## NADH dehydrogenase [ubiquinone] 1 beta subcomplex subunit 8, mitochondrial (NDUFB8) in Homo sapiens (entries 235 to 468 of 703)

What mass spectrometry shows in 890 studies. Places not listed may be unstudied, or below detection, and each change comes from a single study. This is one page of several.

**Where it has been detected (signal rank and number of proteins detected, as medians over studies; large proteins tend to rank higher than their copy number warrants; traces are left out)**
DLD-1 cells: rank 3000 of 8900 (3 studies, 2200 to 3900)
regulatory T cells: rank 1800 of 3100 (1 study)
organotypic epidermis: rank 2600 of 6700 (1 study)
meninges: rank 1600 of 2400 (1 study)
OE33 cells: rank 2400 of 5500 (1 study)
H4 cells: rank 2300 of 5100 (1 study)
OVCAR-8 cells: rank 2500 of 6000 (1 study)
Kasumi-1 cells: rank 1800 of 3000 (1 study)
BT12 cells: rank 1600 of 2400 (1 study)
conventional CD4+ T cells: rank 1800 of 3000 (1 study)
iPSC-derived microglia: rank 2200 of 4800 (4 studies, 1300 to 3300)
honeycomb cyst airway: rank 1900 of 3500 (1 study)
U251 cells: rank 2500 of 5700 (2 studies, 2400 to 2500)
HGEK-16 gingival keratinocytes (Homo sapiens with Aggregatibacter aphrophilus): rank 1900 of 3300 (1 study)
femoral artery: rank 2000 of 3600 (1 study)
MOLT-4 cells: rank 2300 of 5000 (1 study)
granulosa cells: rank 2200 of 4600 (3 studies, 1800 to 3000)
iPSC-derived cardiac cells: rank 2700 of 6800 (1 study)
SaOS-2 cells: rank 2400 of 5400 (2 studies, 1300 to 3500)
iris: rank 1700 of 2800 (1 study)
liver spheroids: rank 2500 of 5900 (1 study)
skin: rank 2300 of 5000 (4 studies, 1900 to 3200)
HEK293A cells: rank 2200 of 4400 (1 study)
N/TERT-1 keratinocytes: rank 2700 of 6900 (1 study)
DKFZ-BT66 cells: rank 2500 of 5700 (1 study)
MelJuSo cells: rank 2400 of 5000 (2 studies, 1900 to 2900)
CD3+ T cells: rank 1900 of 3100 (1 study)
DKFZ-BT40 cells: rank 2500 of 5600 (1 study)
Expi293F cells: rank 2000 of 3400 (1 study)
THP-1 cells: rank 2400 of 5000 (10 studies, middle half 1900 to 3200)
KGN cells: rank 2300 of 4600 (2 studies, 2200 to 2400)
GSC456 glioblastoma stem cells: rank 2800 of 7000 (1 study)
PC-3 cells: rank 2800 of 6600 (8 studies, middle half 2300 to 3100)
AGS cells: rank 2700 of 6500 (2 studies, 2700 to 2800)
HFF-1 cells: rank 2500 of 5400 (3 studies, 1000 to 2900)
keratinocytes: rank 2200 of 4100 (4 studies, 1300 to 2500)
Caco-2 cells: rank 2500 of 5200 (1 study)
A549 cells: rank 2700 of 6400 (23 studies, middle half 1600 to 3300)
iPSC-derived neurons: rank 2800 of 6900 (3 studies, 1800 to 4300)
pluripotent stem cells: rank 2600 of 5600 (1 study)
trophectoderm stem cells: rank 1900 of 3000 (1 study)
cultured cancer cells: rank 3100 of 8300 (1 study)
OMM2.5 cells: rank 2000 of 3400 (1 study)
OV231 cells: rank 2900 of 7200 (1 study)
LS180 cells: rank 3600 of 11000 (1 study)
colon cancer cells: rank 2700 of 6100 (1 study)
OPM-2 cells: rank 3100 of 8100 (1 study)
IMR-32 cells: rank 1900 of 3200 (1 study)
IGROV1 cells: rank 2500 of 5200 (1 study)
bronchoalveolar lavage fluid: rank 2400 of 4600 (1 study)
dermal fibroblasts: rank 2600 of 5400 (4 studies, 1600 to 4700)
NIH:OVCAR-3 cells: rank 2500 of 4900 (1 study)
HaCaT cells: rank 2800 of 6200 (4 studies, 420 to 3800)
monocyte-derived mature dendritic cells (Homo sapiens with Human alphaherpesvirus 1): rank 2200 of 3900 (1 study)
glioma stem cells: rank 2900 of 7000 (3 studies, 2400 to 4300)
CD4+CCR6+ T cells: rank 2500 of 5000 (1 study)
HCT116 cells: rank 2700 of 5700 (23 studies, middle half 1800 to 2900)
WaGa cells (Homo sapiens with Merkel cell polyomavirus): rank 2300 of 4200 (1 study)
HBEC3-KT cells: rank 2400 of 4600 (1 study)
A549 cells (Homo sapiens with Influenza A virus): rank 3000 of 7100 (4 studies, 1400 to 3400)
HGEK-16 gingival keratinocytes: rank 2000 of 3100 (1 study)
mature monocyte-derived dendritic cells (Homo sapiens with human herpesvirus 1): rank 2200 of 3800 (1 study)
iPSC-derived retinal pigment epithelium: rank 3100 of 7600 (1 study)
Ramos cells: rank 2900 of 6600 (3 studies, 1700 to 3000)
MIA PaCa-2 cells: rank 2700 of 5600 (4 studies, 2400 to 3200)
HSMM-C3 cells: rank 2300 of 4100 (1 study)
pelvis: rank 2600 of 5400 (1 study)
lung tumor: rank 2700 of 5700 (4 studies, 1300 to 4100)
SK-MEL-239 cells: rank 2500 of 4700 (1 study)
pancreatic tumor epithelium: rank 2000 of 3200 (1 study)
MM1 cells: rank 2700 of 5600 (4 studies, 1600 to 4000)
valve interstitial cells: rank 3100 of 7600 (1 study)
A375 cells: rank 2800 of 6000 (8 studies, middle half 2200 to 3400)
LS174T cells: rank 2800 of 6000 (1 study)
induced pluripotent stem cells: rank 3200 of 7800 (10 studies, middle half 2200 to 4600)
aortic valve: rank 2200 of 3800 (1 study)
U2OS cells: rank 3100 of 7400 (9 studies, middle half 2400 to 4100)
neutrophils: rank 1900 of 2800 (1 study)
HD-MB03 cells: rank 2400 of 4300 (2 studies, 2300 to 2500)
exocrine pancreas parenchyma: rank 2800 of 5900 (1 study)
K562 cells: rank 3100 of 7100 (15 studies, middle half 1900 to 3600)
Panc-1 cells: rank 3000 of 6600 (5 studies, 1700 to 3900)
P12-ICHIKAWA cells: rank 2100 of 3300 (1 study)
MKL-1 cells (Homo sapiens with Merkel cell polyomavirus): rank 2300 of 3900 (1 study)
C3A cells: rank 2200 of 3400 (1 study)
colon submucosa/wall: rank 2000 of 3000 (1 study)
SK-OV-3 cells: rank 2300 of 3900 (3 studies, 2000 to 2300)
peripheral blood mononuclear cells: rank 2900 of 6100 (4 studies, 2300 to 3800)
KARPAS-45 cells: rank 2100 of 3400 (1 study)
MDA-MB-231 cells: rank 2800 of 5900 (13 studies, middle half 2500 to 3800)
cortical organoids: rank 2600 of 4900 (3 studies, 1800 to 3700)
cancer-associated fibroblasts: rank 3000 of 6700 (2 studies, 2800 to 3200)
DAOY cells: rank 2900 of 5900 (2 studies, 2700 to 3000)
293T cells: rank 2100 of 3200 (1 study)
choroid plexus organoids: rank 2900 of 6300 (1 study)
HSC-6 cells: rank 2100 of 3200 (1 study)
olfactory neuroepithelial cells: rank 2000 of 2900 (1 study)
ovarian tumor: rank 3200 of 7300 (3 studies, 2600 to 4400)
Huh7 xenograft tumor (Homo sapiens with Mus musculus): rank 2500 of 4400 (1 study)
143B cells: rank 2500 of 4500 (1 study)
liver sinusoidal endothelial cells: rank 3100 of 6800 (1 study)
intestinal epithelial cell monolayers: rank 2800 of 5500 (1 study)
T cells: rank 2300 of 3700 (3 studies, 1700 to 2600)
A673 cells: rank 2900 of 5900 (2 studies, 2500 to 3300)
ABC-1 cells: rank 2200 of 3300 (1 study)
RH36 cells: rank 2500 of 4300 (1 study)
carotid atherosclerotic plaque: rank 2500 of 4400 (1 study)
AML cells: rank 2900 of 5800 (4 studies, 890 to 3600)
HEL cells: rank 2800 of 5500 (1 study)
kidney organoids: rank 2200 of 3500 (1 study)
coronary artery smooth muscle cells: rank 2300 of 3600 (2 studies, 2000 to 2500)
KURAMOCHI cells: rank 2700 of 5100 (1 study)
HPNE cells: rank 2700 of 4900 (1 study)
iPSC-derived astrocytes (Homo sapiens with JC polyomavirus): rank 3300 of 7600 (1 study)
neural progenitor cells: rank 3300 of 7500 (2 studies, 2600 to 4000)
glioblastoma stem cells: rank 2200 of 3400 (1 study)
HMy2.C1R cells: rank 3400 of 7700 (1 study)
HCC1937 cells: rank 2400 of 4100 (1 study)
SW480 cells: rank 3300 of 7400 (6 studies, 820 to 4300)
oral squamous cell carcinoma: rank 2600 of 4600 (1 study)
endothelial cells: rank 2500 of 4300 (1 study)
synovial fibroblasts: rank 3000 of 6000 (1 study)
CCRF-CEM cells: rank 2400 of 3600 (1 study)
articular chondrocytes: rank 3300 of 7200 (1 study)
HL-60 cells: rank 3000 of 5700 (3 studies, 2900 to 3500)
THP-1 cells (Homo sapiens with Semliki Forest virus): rank 2800 of 4900 (1 study)
myotubes: rank 2700 of 4800 (1 study)
dermal microvascular endothelial cells: rank 3200 of 6700 (2 studies, 2200 to 4200)
NB4 cells: rank 2800 of 4900 (2 studies, 1800 to 3700)
LX-2 cells: rank 3400 of 7300 (2 studies, 3200 to 3600)
tonsil: rank 2800 of 5000 (1 study)
head and neck squamous cell carcinoma tumor: rank 3800 of 9200 (1 study)
KBM-7 cells: rank 3500 of 7500 (1 study)
BT-549 cells: rank 3300 of 7000 (3 studies, 1900 to 4400)
PNT1A cells: rank 2900 of 5300 (1 study)
paraganglioma: rank 2300 of 3500 (1 study)
stem cell-derived islets: rank 2700 of 4700 (1 study)
BT40 cells: rank 2700 of 4600 (1 study)
vertebra: rank 3000 of 5700 (1 study)
2-cell embryo: rank 3200 of 6100 (1 study)
gastric cancer cell lines: rank 3500 of 7500 (1 study)
T-REx-293 cells: rank 3400 of 7100 (2 studies, 2700 to 4200)
pancreatic tumor: rank 2900 of 5100 (4 studies, 1700 to 5700)
ARPE-19 cells: rank 3300 of 6600 (2 studies, 2500 to 4100)
EGI-1 cells: rank 3100 of 5800 (1 study)
Calu-3 cells: rank 3600 of 7400 (2 studies, 2000 to 5100)
SW620 cells: rank 3600 of 7300 (2 studies, 2900 to 4200)
lung microvascular endothelial cells: rank 2800 of 4600 (1 study)
U-87 MG cells: rank 3600 of 7400 (3 studies, 1400 to 3600)
D283 Med cells: rank 4100 of 9600 (1 study)
colorectal cancer organoids: rank 3300 of 6300 (2 studies, 3200 to 3400)
A375R cells: rank 3100 of 5600 (1 study)
LS1034 cells: rank 3700 of 7900 (1 study)
SW480 and SW620 cells: rank 2600 of 3700 (1 study)
mesenchymal stem cells: rank 2900 of 4800 (4 studies, 1400 to 5200)
rectal cancer: rank 2700 of 4000 (1 study)
NBL-S cells: rank 2600 of 3900 (1 study)
HFF-1 cells (Homo sapiens with Human betaherpesvirus 5): rank 3000 of 5100 (1 study)
SK-BR-3 cells: rank 2800 of 4500 (2 studies, 2000 to 3700)
intermediate monocytes: rank 2700 of 4100 (1 study)
hepatic stellate cells: rank 3400 of 6400 (1 study)
WM239A cells: rank 3600 of 7200 (1 study)
Capan-2 cells: rank 3000 of 4900 (1 study)
KM12C cells: rank 3500 of 6800 (1 study)
MOLM-13 cells: rank 3300 of 5800 (3 studies, 820 to 3700)
RKO cells: rank 3500 of 6700 (2 studies, 2800 to 4200)
lung: rank 3700 of 7300 (4 studies, 1400 to 6400)
BT-20 cells: rank 3400 of 6000 (2 studies, 1000 to 5700)
peripheral blood leukemia cells: rank 3200 of 5600 (3 studies, 1600 to 3600)
melanoma: rank 3000 of 4800 (1 study)
T-ALL cells: rank 3700 of 7500 (1 study)
lentoid bodies: rank 4000 of 8700 (1 study)
Jurkat cells: rank 3600 of 6800 (7 studies, 1100 to 5000)
HFFF-TERT fibroblasts (Homo sapiens with Human betaherpesvirus 5): rank 3600 of 7000 (2 studies, 2700 to 4500)
HCCLM3 cells: rank 3300 of 5800 (1 study)
1321N1 cells: rank 4600 of 11000 (1 study)
metastatic pancreatic ductal adenocarcinoma tumor: rank 3700 of 7000 (1 study)
Ewing sarcoma xenograft tumors (Homo sapiens with Mus musculus): rank 3300 of 5600 (1 study)
stem cell-derived cerebral organoids: rank 3300 of 5600 (1 study)
BeWo b30 cells: rank 2800 of 4000 (1 study)
iPSC-derived macrophages: rank 3500 of 6400 (2 studies, 1400 to 5700)
SNU-C5 cells (Homo sapiens with Escherichia coli): rank 4200 of 9100 (1 study)
A549 cells (Homo sapiens with Influenza B virus): rank 3300 of 5300 (1 study)
SCaBER cells: rank 3300 of 5400 (1 study)
patient-derived glioblastoma cells: rank 2900 of 4100 (1 study)
PEO1 cells: rank 3500 of 6300 (1 study)
A549 cells (Homo sapiens with Severe acute respiratory syndrome coronavirus 2): rank 3500 of 6000 (2 studies, 3000 to 3900)
OCI-AML2 cells: rank 3300 of 5200 (2 studies, 2800 to 3700)
SKOV3-IP1 cells: rank 3600 of 6300 (1 study)
pericytes (Homo sapiens with Human immunodeficiency virus 1 with Severe acute respiratory syndrome coronavirus 2): rank 3600 of 6500 (1 study)
MRC-5 cells: rank 3500 of 5900 (1 study)
SK-N-BE(2) cells (Homo sapiens with Human alphaherpesvirus 3): rank 3400 of 5600 (1 study)
HPAF-II cells: rank 3200 of 4900 (1 study)
SIG-M5 cells: rank 3500 of 5800 (1 study)
SNU-C5 cells: rank 4100 of 8000 (1 study)
OCI-AML5 cells: rank 3500 of 5900 (1 study)
pericytes: rank 3700 of 6500 (1 study)
iPSC-derived neural cells: rank 4200 of 8300 (1 study)
BJ-5ta cells: rank 3700 of 6400 (1 study)
MRC-5 cells (Homo sapiens with Simian adenovirus Y25 with Severe acute respiratory syndrome coronavirus 2): rank 3500 of 5900 (1 study)
pancreatic cancer cells: rank 3600 of 6300 (1 study)
Hs 578T cells: rank 3500 of 5800 (1 study)
GAMG cells: rank 3900 of 7000 (2 studies, 2600 to 5100)
telencephalic organoids: rank 3600 of 5900 (1 study)
A549 cells (Homo sapiens with Simian adenovirus Y25 with Severe acute respiratory syndrome coronavirus 2): rank 3700 of 6400 (1 study)
AC16 cells: rank 3800 of 6500 (2 studies, 3100 to 4400)
NCI-H2030 cells: rank 3800 of 6500 (2 studies, 3400 to 4100)
NCI-H292 cells: rank 3600 of 6000 (1 study)
SK-N-SH cells (Homo sapiens with Severe acute respiratory syndrome coronavirus 2): rank 3200 of 4600 (1 study)
placenta barrier model: rank 3900 of 7000 (1 study)
CD34+ hematopoietic stem/progenitor cells: rank 3900 of 7000 (1 study)
pericytes (Homo sapiens with Severe acute respiratory syndrome coronavirus 2): rank 3800 of 6500 (1 study)
MEL202 R625G-DEG cells: rank 4200 of 7900 (1 study)
Burkitt lymphoma tumor: rank 3300 of 4900 (1 study)
KM12SM cells: rank 3900 of 6700 (1 study)
KG-1a cells: rank 3600 of 6000 (1 study)
Ewing sarcoma cells: rank 4100 of 7300 (1 study)
SUM159PT cells: rank 3600 of 5500 (3 studies, 2700 to 4500)
NALM-6 cells: rank 4300 of 8100 (1 study)
cancer cell lines: rank 3900 of 6600 (1 study)
KG-1 cells: rank 3700 of 6000 (1 study)
cervical squamous cell carcinoma cells: rank 3800 of 6300 (1 study)
hippocampal graft (Homo sapiens with Mus musculus): rank 4200 of 7600 (1 study)
iPSC-derived neuronal cells: rank 4300 of 7600 (1 study)
HT-1080 cells: rank 4400 of 8200 (3 studies, 1500 to 4800)
embryonic stem cells: rank 4400 of 8100 (4 studies, 3300 to 5600)
HAP1 cells: rank 4200 of 7100 (7 studies, 2500 to 5600)
OCI-AML3 cells: rank 3800 of 6000 (1 study)
UM-UC-3 cells: rank 3500 of 5200 (1 study)
MCF7 and T47D cells: rank 4300 of 7400 (1 study)
A549-ACE2 cells (Homo sapiens with Severe acute respiratory syndrome coronavirus 2): rank 3700 of 5700 (1 study)
ovarian clear cell carcinoma cells: rank 3900 of 6100 (1 study)
PLB-985 cells: rank 3800 of 5900 (1 study)
AsPC-1 cells: rank 4100 of 6700 (1 study)